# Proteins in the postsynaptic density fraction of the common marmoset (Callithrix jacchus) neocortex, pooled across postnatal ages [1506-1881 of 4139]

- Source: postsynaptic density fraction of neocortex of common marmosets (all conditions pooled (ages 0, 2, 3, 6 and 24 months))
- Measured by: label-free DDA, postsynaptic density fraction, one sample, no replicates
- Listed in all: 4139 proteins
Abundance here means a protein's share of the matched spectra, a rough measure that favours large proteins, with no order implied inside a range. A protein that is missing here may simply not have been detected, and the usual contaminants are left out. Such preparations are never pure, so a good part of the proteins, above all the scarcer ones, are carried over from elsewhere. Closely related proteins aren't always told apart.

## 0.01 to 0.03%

| Gene or accession | Name |
| --- | --- |
| gi1060929887 | septin-4-like isoform X1 |
| gi1060931111 | janus kinase and microtubule-interacting protein 3 |
| gi1060931246 | protein phosphatase 1 regulatory subunit 12C isoform X2 |
| gi1060931918 | dehydrogenase/reductase SDR family member 7B isoform X1 |
| gi1060932648 | 40S ribosomal protein S27-like |
| gi1060932845 | LOW QUALITY PROTEIN: reticulon-4 receptor |
| gi1060934128 | cytochrome c oxidase subunit 7C, mitochondrial-like |
| gi1060934212 | actin-1 |
| gi1060935840 | LOW QUALITY PROTEIN: phosphatidylinositol 4-phosphate 5-kinase-like protein 1 |
| gi1060936515 | mitochondrial glutamate carrier 2 isoform X1 |
| gi1060936574 | septin-5 |
| gi1060936682 | crk-like protein |
| gi1060936750 | breakpoint cluster region protein-like |
| gi1060937756 | protein FAM81A |
| gi1060938502 | ferritin heavy chain |
| gi1060939791 | mitochondrial import inner membrane translocase subunit Tim9 |
| gi1060940574 | LOW QUALITY PROTEIN: cholesterol 24-hydroxylase |
| gi1060941136 | barrier-to-autointegration factor isoform X1 |
| gi1060942096 | LOW QUALITY PROTEIN: protocadherin Fat 3 |
| gi1060942530 | LOW QUALITY PROTEIN: nuclear mitotic apparatus protein 1 |
| gi1060943644 | palmitoyltransferase ZDHHC5 isoform X1 |
| gi1060944065 | EH domain-containing protein 1 |
| gi1060944170 | acidic fibroblast growth factor intracellular-binding protein isoform X1 |
| gi1060944242 | RNA-binding protein 4 isoform X1 |
| gi1060944342 | aldehyde dehydrogenase family 3 member B1 |
| gi1060945306 | LOW QUALITY PROTEIN: 39S ribosomal protein L28, mitochondrial |
| gi1060946688 | growth hormone-inducible transmembrane protein |
| gi1060947315 | E3 ubiquitin-protein ligase MARCH5 |
| gi1060947920 | leucine-rich repeat protein SHOC-2 |
| gi1060948449 | gamma-tubulin complex component 2 |
| gi1060948765 | LOW QUALITY PROTEIN: RNA binding protein fox-1 homolog 1 |
| gi1060948827 | cell cycle and apoptosis regulator protein 2 isoform X1 |
| gi1060949086 | ferrochelatase, mitochondrial |
| gi1060950247 | golgin subfamily A member 7 isoform X1 |
| gi1060950446 | ralA-binding protein 1 |
| gi1060950852 | CUGBP Elav-like family member 4 isoform X1 |
| gi1060951102 | 28S ribosomal protein S5, mitochondrial isoform X1 |
| gi1060953549 | PEX5-related protein isoform X1 |
| gi1060954163 | chondroitin sulfate proteoglycan 5 |
| gi1060955456 | golgin subfamily B member 1 isoform X1 |
| gi1060955751 | leukocyte surface antigen CD47 isoform X1 |
| gi1060956168 | syntenin-1 isoform X1 |
| gi1060956953 | uncharacterized protein LOC100414591 |
| gi1060957316 | syntabulin isoform X2 |
| gi1060958918 | protein NipSnap homolog 2 isoform X3 |
| gi1060959717 | vesicle-trafficking protein SEC22b |
| gi1060959745 | ankyrin repeat domain-containing protein 34A |
| gi1060960998 | LOW QUALITY PROTEIN: melanoma inhibitory activity protein 3 |
| gi1060962268 | LOW QUALITY PROTEIN: complexin-2 |
| gi1060963564 | LOW QUALITY PROTEIN: treacle protein |
| gi1060963638 | ras GTPase-activating protein-binding protein 1 isoform X1 |
| gi1060963814 | calnexin |
| gi1060964806 | EGF-like repeat and discoidin I-like domain-containing protein 3 |
| gi1060965452 | LOW QUALITY PROTEIN: ras-related protein Rab-3C |
| gi1060965884 | nuclear pore complex protein Nup155 isoform X1 |
| gi1060966075 | PDZ domain-containing protein 2 |
| gi1060967134 | cadherin-11 isoform X1 |
| gi1060971370 | voltage-dependent calcium channel gamma-8 subunit, partial |
| gi1060973103 | ELAV-like protein 3 isoform X1 |
| gi1060974690 | dapper homolog 3 |
| gi1060979711 | LOW QUALITY PROTEIN: ankyrin-2 |
| gi1060979916 | protein transport protein Sec24B isoform X1 |
| gi1060980669 | mitogen-activated protein kinase 10 isoform X1 |
| gi1060983379 | C-terminal-binding protein 1 isoform X1 |
| gi1060989103 | required for meiotic nuclear division protein 1 homolog isoform X1 |
| gi1060992742 | monoacylglycerol lipase ABHD12 isoform X1 |
| gi1060997320 | kinase suppressor of Ras 1 |
| gi1060998562 | ras-related protein Rab-5C isoform X2 |
| gi1061001037 | 28S ribosomal protein S31, mitochondrial isoform X1 |
| gi1061001251 | translationally-controlled tumor protein isoform X1 |
| gi1061002432 | myotubularin-related protein 10 |
| gi1061002891 | LOW QUALITY PROTEIN: aggrecan core protein |
| gi1061003411 | actin-3-like |
| gi1061006705 | LOW QUALITY PROTEIN: striated muscle preferentially expressed protein kinase |
| gi1061007111 | integral membrane protein 2C isoform X1 |
| gi1061010620 | protein 4.1 isoform X1 |
| gi1061012548 | LOW QUALITY PROTEIN: noelin-3 |
| gi1061012571 | netrin-G1 isoform X4 |
| gi1061012827 | LOW QUALITY PROTEIN: synaptotagmin-6 |
| gi1061013227 | engulfment and cell motility protein 1 isoform X1 |
| gi1061015467 | potassium voltage-gated channel subfamily D member 2 |
| gi1061016014 | ninjurin-2 isoform X1 |
| gi1061017051 | SWI/SNF complex subunit SMARCC2 isoform X1 |
| gi1061018166 | aldehyde dehydrogenase, mitochondrial |
| gi1061018931 | dystrophin |
| gi1061019343 | interleukin-1 receptor accessory protein-like 1 |
| gi1061020030 | rho guanine nucleotide exchange factor 9 isoform X1 |
| gi1061020766 | LOW QUALITY PROTEIN: plasma membrane calcium-transporting ATPase 3 |
| gi166183799 | sorting nexin 3 (predicted) |
| gi296188869 | importin-5 |
| gi296190552 | thioredoxin |
| gi296190963 | LOW QUALITY PROTEIN: volume-regulated anion channel subunit LRRC8A |
| gi296191271 | NMDA receptor synaptonuclear signaling and neuronal migration factor isoform X1 |
| gi296191646 | splicing factor 3A subunit 1 isoform X1 |
| gi296191930 | hsc70-interacting protein |
| gi296191996 | malonyl-CoA-acyl carrier protein transacylase, mitochondrial isoform X1 |
| gi296192276 | heat shock protein beta-1 |
| gi296192687 | gamma-aminobutyric acid receptor subunit gamma-2 isoform X1 |
| gi296192858 | eukaryotic peptide chain release factor subunit 1 isoform X1 |
| gi296193115 | leucine--tRNA ligase, cytoplasmic isoform X1 |
| gi296194192 | 40S ribosomal protein S23 |
| gi296194482 | regulator of G-protein signaling 7-binding protein |
| gi296196056 | 40S ribosomal protein S26 |
| gi296196458 | ephrin type-A receptor 5 isoform X1 |
| gi296196643 | BTB/POZ domain-containing protein KCTD8 |
| gi296196929 | wolframin |
| gi296197478 | neuritin |
| gi296198292 | cell division cycle 5-like protein |
| gi296198539 | stromal membrane-associated protein 1 isoform X1 |
| gi296198823 | NADH dehydrogenase [ubiquinone] 1 alpha subcomplex assembly factor 4 |
| gi296199151 | fatty acid-binding protein, brain |
| gi296199326 | mitogen-activated protein kinase kinase kinase 5 |
| gi296199889 | dual specificity protein phosphatase 15 isoform X1 |
| gi296201672 | 116 kDa U5 small nuclear ribonucleoprotein component isoform X1 |
| gi296202660 | 39S ribosomal protein L45, mitochondrial |
| gi296202707 | LOW QUALITY PROTEIN: voltage-dependent L-type calcium channel subunit beta-1 |
| gi296202997 | guanine nucleotide-binding protein subunit alpha-13 isoform X1 |
| gi296204201 | endophilin-A3 isoform X1 |
| gi296205170 | MOB-like protein phocein isoform X1 |
| gi296205288 | nucleolar protein 58 isoform X1 |
| gi296205725 | 39S ribosomal protein L44, mitochondrial |
| gi296206328 | glutamate decarboxylase 2 |
| gi296206391 | poly(A) RNA polymerase, mitochondrial isoform X1 |
| gi296208633 | RNA 3'-terminal phosphate cyclase isoform X1 |
| gi296208691 | calcium-binding mitochondrial carrier protein SCaMC-1 |
| gi296208700 | syntaxin-binding protein 3 isoform X1 |
| gi296209870 | armadillo repeat-containing protein 10 |
| gi296210532 | pleiotrophin isoform X1 |
| gi296211473 | tyrosine--tRNA ligase, mitochondrial |
| gi296211578 | LOW QUALITY PROTEIN: peripherin |
| gi296212001 | extended synaptotagmin-1 |
| gi296212220 | protein phosphatase 1H |
| gi296212384 | ras-related protein Rab-21 |
| gi296213121 | malectin isoform X1 |
| gi296213492 | very-long-chain (3R)-3-hydroxyacyl-CoA dehydratase 3 |
| gi296214423 | FACT complex subunit SPT16 |
| gi296214542 | LOW QUALITY PROTEIN: apoptotic chromatin condensation inducer in the nucleus |
| gi296214740 | striatin-3 isoform X1 |
| gi296215366 | enhancer of rudimentary homolog |
| gi296216278 | RING finger protein 214 isoform X1 |
| gi296216746 | myotubularin-related protein 2 isoform X1 |
| gi296218373 | 39S ribosomal protein L16, mitochondrial |
| gi296218444 | cleavage and polyadenylation specificity factor subunit 7 isoform X1 |
| gi296218558 | muscarinic acetylcholine receptor M1 |
| gi296218858 | 39S ribosomal protein L11, mitochondrial |
| gi296219280 | 28S ribosomal protein S34, mitochondrial |
| gi296219619 | ribosomal L1 domain-containing protein 1 isoform X1 |
| gi296220485 | core histone macro-H2A.2 |
| gi296220567 | leucine-rich repeat transmembrane neuronal protein 3 |
| gi296220967 | aspartate aminotransferase, cytoplasmic |
| gi296221338 | thioredoxin-dependent peroxide reductase, mitochondrial |
| gi296221904 | tyrosine-protein kinase SgK223 |
| gi296222869 | mitochondrial import inner membrane translocase subunit Tim21 isoform X1 |
| gi296223703 | ras-related protein Rab-1A |
| gi296224007 | cytochrome c oxidase subunit 7A-related protein, mitochondrial isoform X1 |
| gi296224030 | mitogen-activated protein kinase kinase kinase kinase 3 isoform X1 |
| gi296224047 | serine/arginine-rich splicing factor 7 isoform X1 |
| gi296224655 | mitochondrial import inner membrane translocase subunit TIM14 isoform X2 |
| gi296225754 | ADP-ribosylation factor-like protein 8B isoform X1 |
| gi296225762 | metabotropic glutamate receptor 7 isoform X2 |
| gi296226115 | protein FAM162A |
| gi296226422 | oxygen-dependent coproporphyrinogen-III oxidase, mitochondrial |
| gi296226575 | YTH domain-containing family protein 3 isoform X2 |
| gi296227967 | coatomer subunit beta' |
| gi296228059 | ras-related protein Rab-6B |
| gi296230768 | putative transferase CAF17, mitochondrial isoform X1 |
| gi296230933 | mitochondrial import receptor subunit TOM20 homolog |
| gi296230957 | signal-induced proliferation-associated 1-like protein 2 isoform X1 |
| gi296231178 | plasmolipin |
| gi296231447 | peptide deformylase, mitochondrial |
| gi296231815 | charged multivesicular body protein 1a |
| gi296231829 | transcription factor 25 isoform X1 |
| gi296231948 | 39S ribosomal protein L39, mitochondrial isoform X1 |
| gi296232127 | carbonyl reductase |
| gi296232500 | guanine nucleotide-binding protein subunit alpha-11 isoform X2 |
| gi296232909 | uncharacterized protein C19orf52 homolog |
| gi296233621 | CAP-Gly domain-containing linker protein 3 |
| gi296233807 | 26S protease regulatory subunit 6B |
| gi296233871 | heterogeneous nuclear ribonucleoprotein U-like protein 1 |
| gi296234396 | TBC1 domain family member 17 |
| gi296234439 | synaptotagmin-3 |
| gi296234574 | NADH dehydrogenase [ubiquinone] 1 alpha subcomplex subunit 3 isoform X2 |
| gi296235557 | structural maintenance of chromosomes protein 1A isoform X2 |
| gi296235993 | mitochondrial import inner membrane translocase subunit Tim8 A |
| gi296236284 | NADH dehydrogenase [ubiquinone] 1 alpha subcomplex subunit 1 |
| gi296236446 | glypican-4 |
| gi296236635 | myotubularin isoform X1 |
| gi296236714 | isocitrate dehydrogenase |
| gi326807000 | eukaryotic initiation factor 4A-I |
| gi390459554 | netrin receptor UNC5A isoform X1 |
| gi390463305 | 26S proteasome non-ATPase regulatory subunit 11 isoform X1 |
| gi390463594 | LOW QUALITY PROTEIN: CDGSH iron-sulfur domain-containing protein 3, mitochondrial |
| gi390463906 | ras-related C3 botulinum toxin substrate 3 isoform X1 |
| gi390465430 | small nuclear ribonucleoprotein Sm D2 |
| gi390466836 | 26S protease regulatory subunit 7 |
| gi390467774 | ras-related protein Rab-5B |
| gi390468123 | WASH complex subunit 7 isoform X1 |
| gi390470941 | toll-interacting protein isoform X2 |
| gi390473125 | SH3 and PX domain-containing protein 2A isoform X1 |
| gi390473401 | WD repeat-containing protein 11 |
| gi390474348 | N-acetyl-D-glucosamine kinase isoform X1 |
| gi390474730 | rho-related GTP-binding protein RhoB |
| gi390480396 | LOW QUALITY PROTEIN: V-type proton ATPase subunit S1 |
| gi390480433 | reticulocalbin-2 isoform X1 |
| gi402239590 | lactate dehydrogenase A |
| gi532200811 | acyl-CoA-binding domain-containing protein 5 isoform 1 |
| gi532207151 | splicing factor 3B subunit 2 |
| gi532208935 | phospholipase D3 |
| gi532211507 | coiled-coil domain-containing protein 132 isoform a |
| gi532213351 | coatomer subunit beta |
| gi532219433 | PDZ domain-containing protein GIPC1 isoform 1 |
| gi532274798 | tomoregulin-1 precursor |
| gi532276140 | brefeldin A-inhibited guanine nucleotide-exchange protein 3 |
| gi532280938 | transmembrane protein 63B |
| gi532282160 | neuropathy target esterase isoform d |
| gi532287316 | calcium/calmodulin-dependent protein kinase type II subunit gamma isoform 1 |
| gi532290224 | serine/threonine-protein kinase BRSK2 isoform 1 |
| gi532291138 | trans-2,3-enoyl-CoA reductase |
| gi532291778 | kinesin-like protein KIF1A isoform 2 |
| gi532328387 | pumilio homolog 1 isoform 1 |
| gi532329131 | uncharacterized protein KIAA1522 isoform 1 |
| gi532331389 | transcription elongation factor B polypeptide 2 isoform a |
| gi532331655 | transmembrane protein 11, mitochondrial |
| gi532334793 | 3-ketoacyl-CoA thiolase, peroxisomal isoform a |
| gi532338109 | vacuolar protein sorting-associated protein 13A isoform A |
| gi532340023 | serine/arginine-rich splicing factor 2 |
| gi532340541 | CAD protein |
| gi532342533 | metabotropic glutamate receptor 1 isoform alpha precursor |
| gi532346705 | serine/threonine-protein kinase WNK1 isoform 4 |
| gi532347385 | cadherin EGF LAG seven-pass G-type receptor 2 precursor |
| gi532348393 | disks large-associated protein 1 isoform 8 |
| gi532348731 | membrane-associated phosphatidylinositol transfer protein 3 isoform 1 |
| gi532437451 | putative 2-oxoglutarate dehydrogenase E1 component DHKTD1, mitochondrial |
| gi532440049 | serine/threonine-protein phosphatase 2A 56 kDa regulatory subunit beta isoform |
| gi532440427 | ciliary neurotrophic factor receptor subunit alpha preproprotein |
| gi532441423 | 28S ribosomal protein S35, mitochondrial isoform 1 precursor |
| gi532443759 | cell adhesion molecule 4 precursor |
| gi532444657 | ATP-binding cassette sub-family F member 1 isoform a |
| gi532446439 | MAP/microtubule affinity-regulating kinase 4 isoform 2 |
| gi532448223 | proteasome subunit alpha type-6 |
| gi532448865 | CAP-Gly domain-containing linker protein 1 isoform c |
| gi532448921 | band 4.1-like protein 1 isoform c |
| gi532452117 | TLD domain-containing protein KIAA1609 |
| gi532502641 | 28S ribosomal protein S27, mitochondrial |
| gi532503191 | peroxisomal membrane protein PEX14 |
| gi532506114 | voltage-dependent calcium channel gamma-2 subunit |
| gi532507754 | small nuclear ribonucleoprotein-associated proteins B and B' isoform B' |
| gi532508674 | protein BRICK1 |
| gi532509257 | ras-related protein Rab-18 isoform 1 |
| gi532509526 | EVI5-like protein isoform 1 |
| gi532509707 | cyclin-dependent kinase 17 isoform 2 |
| gi532509898 | polypyrimidine tract-binding protein 1 isoform c |
| gi532510104 | malonyl-CoA decarboxylase, mitochondrial |
| gi532510107 | MAP6 domain-containing protein 1 |
| gi532511346 | protein Hook homolog 3 |
| gi532514124 | purine-rich element-binding protein gamma isoform A |
| gi532514394 | transmembrane protein 65 |
| gi532514538 | nuclear pore complex protein Nup205 |
| gi532515064 | protein FAM171B precursor |
| gi532515388 | caytaxin |
| gi532515720 | nitric oxide synthase, brain isoform 1 |
| gi532516506 | adenomatous polyposis coli protein 2 |
| gi532516550 | syntaxin-binding protein 5-like |
| gi532516586 | AP-1 complex subunit mu-1 isoform 1 |
| gi532516628 | gamma-aminobutyric acid receptor subunit alpha-3 precursor |
| gi532517230 | serine/threonine-protein phosphatase 6 regulatory subunit 2 isoform 1 |
| gi532517328 | kinesin light chain 2 isoform 1 |
| gi532517964 | splicing factor U2AF 35 kDa subunit isoform a |
| gi532518694 | protein VAC14 homolog |
| gi532519604 | 4-aminobutyrate aminotransferase, mitochondrial precursor |
| gi532519674 | puromycin-sensitive aminopeptidase |
| gi532519730 | electrogenic sodium bicarbonate cotransporter 1 isoform 1 |
| gi532520346 | arf-GAP with coiled-coil, ANK repeat and PH domain-containing protein 3 |
| gi532520766 | phosphatidylinositol 3,4,5-trisphosphate-dependent Rac exchanger 1 protein |
| gi532521304 | synaptotagmin-2 |
| gi532522508 | cytoplasmic FMR1-interacting protein 2 |
| gi532523094 | synaptic vesicle glycoprotein 2A |
| gi532523134 | glutamate receptor 3 isoform 1 precursor |
| gi532524034 | GTP-binding protein 1 |
| gi532524196 | CCR4-NOT transcription complex subunit 1 isoform a |
| gi675639301 | spermatid perinuclear RNA-binding protein isoform X2 |
| gi675639349 | 60S ribosomal protein L35 isoform X1 |
| gi675639377 | GTPase-activating protein and VPS9 domain-containing protein 1 isoform X1 |
| gi675639735 | neuronal calcium sensor 1 |
| gi675640583 | apoptosis-inducing factor 3 isoform X5 |
| gi675640721 | small nuclear ribonucleoprotein Sm D3 isoform X2 |
| gi675644822 | casein kinase I isoform X1 |
| gi675646034 | ATP-dependent RNA helicase DHX29 isoform X1 |
| gi675648567 | alpha-synuclein isoform X1 |
| gi675648790 | protein transport protein Sec31A isoform X1 |
| gi675648899 | 39S ribosomal protein L1, mitochondrial isoform X1 |
| gi675650237 | LOW QUALITY PROTEIN: janus kinase and microtubule-interacting protein 1 |
| gi675651946 | valine--tRNA ligase isoform X2 |
| gi675653061 | LOW QUALITY PROTEIN: muscular LMNA-interacting protein |
| gi675656277 | destrin isoform X1 |
| gi675657369 | proteasome subunit alpha type-7 |
| gi675660140 | A-kinase anchor protein 1, mitochondrial |
| gi675660152 | diacylglycerol kinase epsilon |
| gi675661144 | 60S ribosomal protein L38 |
| gi675661343 | 39S ribosomal protein L38, mitochondrial |
| gi675661616 | charged multivesicular body protein 6 |
| gi675662170 | high mobility group protein B1 |
| gi675663679 | alkyldihydroxyacetonephosphate synthase, peroxisomal isoform X1 |
| gi675665260 | elongation factor 1-beta |
| gi675665600 | fibronectin isoform X1 |
| gi675666228 | 26S proteasome non-ATPase regulatory subunit 1 isoform X1 |
| gi675667272 | MAGUK p55 subfamily member 7 isoform X1 |
| gi675667949 | protein deglycase DJ-1 isoform X1 |
| gi675668516 | rap1 GTPase-activating protein 1 |
| gi675668758 | stathmin |
| gi675669090 | importin subunit alpha-7 isoform X1 |
| gi675669288 | protein argonaute-1 isoform X1 |
| gi675670045 | ELAV-like protein 4 isoform X1 |
| gi675670916 | adhesion G protein-coupled receptor L2 isoform X2 |
| gi675671762 | CTTNBP2 N-terminal-like protein |
| gi675672424 | cerebral cavernous malformations 2 protein |
| gi675673405 | A-kinase anchor protein 9 isoform X1 |
| gi675673921 | calcium-independent phospholipase A2-gamma isoform X1 |
| gi675679040 | LIM domain and actin-binding protein 1 isoform X1 |
| gi675680214 | WAS/WASL-interacting protein family member 2 |
| gi675682893 | NUAK family SNF1-like kinase 1 |
| gi675683318 | vacuolar protein sorting-associated protein 29 isoform X1 |
| gi675684691 | GTP-binding nuclear protein Ran |
| gi675687504 | EH domain-containing protein 4 |
| gi675689515 | signal recognition particle 54 kDa protein isoform X1 |
| gi675689900 | ADP-ribosylation factor 6 |
| gi675691073 | serine/arginine-rich splicing factor 5 isoform X1 |
| gi675693481 | ELMO domain-containing protein 1 isoform X1 |
| gi675696346 | transmembrane protein 126A isoform X2 |
| gi675696882 | beta-arrestin-1 isoform X1 |
| gi675697375 | nuclear pore complex protein Nup98-Nup96 isoform X1 |
| gi675699452 | T-complex protein 11-like protein 1 isoform X1 |
| gi675699476 | CD59 glycoprotein |
| gi675700229 | protein kinase C and casein kinase substrate in neurons protein 3 |
| gi675700758 | FACT complex subunit SSRP1 isoform X1 |
| gi675702973 | pyruvate carboxylase, mitochondrial |
| gi675703941 | LOW QUALITY PROTEIN: chitinase domain-containing protein 1 |
| gi675705070 | synaptogyrin-3 |
| gi675706185 | 40S ribosomal protein S20, partial |
| gi675716445 | dystrobrevin alpha isoform X1 |
| gi675717582 | lisH domain and HEAT repeat-containing protein KIAA1468 homolog isoform X1 |
| gi675720323 | succinyl-CoA ligase |
| gi675721534 | UTP--glucose-1-phosphate uridylyltransferase isoform X3 |
| gi675724357 | retinol dehydrogenase 14 |
| gi675724795 | kinase D-interacting substrate of 220 kDa isoform X1 |
| gi675725871 | transformer-2 protein homolog beta isoform X1 |
| gi675728894 | sarcolemmal membrane-associated protein isoform X1 |
| gi675729820 | contactin-4 isoform X1 |
| gi675735786 | ly-6/neurotoxin-like protein 1 |
| gi675735821 | activity-regulated cytoskeleton-associated protein |
| gi675736625 | 39S ribosomal protein L13, mitochondrial isoform X1 |
| gi675736908 | ER membrane protein complex subunit 2 isoform X1 |
| gi675740629 | dolichyl-diphosphooligosaccharide--protein glycosyltransferase subunit STT3B |
| gi675743530 | pre-B-cell leukemia transcription factor-interacting protein 1 isoform X1 |
| gi675743943 | 28S ribosomal protein S29, mitochondrial isoform X1 |
| gi675750307 | regulator of G-protein signaling 7 isoform X1 |
| gi675750811 | T-cell immunomodulatory protein |
| gi675753401 | ubiquitin carboxyl-terminal hydrolase 10 |
| gi675754098 | charged multivesicular body protein 2b isoform X1 |
| gi675756581 | nicalin isoform X1 |
| gi675756890 | LOW QUALITY PROTEIN: NADH dehydrogenase [ubiquinone] 1 alpha subcomplex subunit 11 |
| gi675757006 | calcium-binding mitochondrial carrier protein SCaMC-3 isoform X1 |
| gi675757339 | 40S ribosomal protein S28 |
| gi675759030 | coiled-coil domain-containing protein 124 |
| gi675759216 | mitochondrial coenzyme A transporter SLC25A42 |
| gi675760376 | calpain small subunit 1 |
| gi675761145 | rRNA 2'-O-methyltransferase fibrillarin |
| gi675761553 | 2-oxoisovalerate dehydrogenase subunit alpha, mitochondrial isoform X1 |
| gi675762500 | transmembrane protein 160 |
| gi675762721 | cytohesin-2 isoform X1 |
| gi675764296 | splicing factor U2AF 65 kDa subunit |
| gi675765307 | cytochrome c-type heme lyase |
| gi675766521 | NADH dehydrogenase [ubiquinone] 1 beta subcomplex subunit 11, mitochondrial |
| gi675768530 | armadillo repeat-containing X-linked protein 2 |
| gi675775482 | NHP2-like protein 1 isoform X4 |
| gi722490418 | NADH dehydrogenase subunit 2 (mitochondrion) |